Title: RRBP1 – Ribosome binding protein 1, Macaca fascicularis

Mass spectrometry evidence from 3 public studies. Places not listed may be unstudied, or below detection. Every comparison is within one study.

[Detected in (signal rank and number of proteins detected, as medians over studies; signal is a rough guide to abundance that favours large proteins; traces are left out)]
* liver — no. 770 of 4300 (1 study)
* spinal cord — no. 1300 of 5200 (1 study)
* cerebral cortex — no. 1900 of 5300 (1 study)

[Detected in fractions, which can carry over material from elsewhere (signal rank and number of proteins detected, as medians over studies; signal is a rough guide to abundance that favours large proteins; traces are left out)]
* cerebral cortex, synaptosomes — no. 1800 of 7900 (1 study)